**rer1, Protein rer1, Schizosaccharomyces pombe [Q10358]**

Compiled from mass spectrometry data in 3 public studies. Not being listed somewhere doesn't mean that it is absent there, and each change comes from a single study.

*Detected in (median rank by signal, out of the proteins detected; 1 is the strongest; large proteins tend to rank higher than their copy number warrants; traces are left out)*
cultured cells: rank 1700 of 3000 (2 studies, 1400 to 2100)

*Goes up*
thiamine (5 h, slp1 repression) vs 0 h, in fission yeast p41-nmt1:slp1 cells grown in EMM: 1.8x (n=4)
thiamine (6 h, slp1 repression) vs 0 h, in fission yeast p41-nmt1:slp1 cells grown in EMM: 1.8x (n=4)

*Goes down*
phosphate-free medium for 24 h vs before starvation, in Schizosaccharomyces pombe whole-cell lysates: 1.6x